**BCAM (Basal cell adhesion molecule (Lutheran blood group)), Chlorocebus sabaeus [A0A0D9S1Q3]**

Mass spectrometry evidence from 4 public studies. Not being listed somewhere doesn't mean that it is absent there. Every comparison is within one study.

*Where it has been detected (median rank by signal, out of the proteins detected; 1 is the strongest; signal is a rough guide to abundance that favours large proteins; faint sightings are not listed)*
• COS-7 cells [rank 1400 of 7900 (1 study)]
• Vero E6 cells [rank 1400 of 5100 (2 studies, 1200 to 1600)]
• Vero E6 cells (Chlorocebus sabaeus with Severe acute respiratory syndrome coronavirus 2) [rank 1700 of 4400 (3 studies, 1400 to 2400)]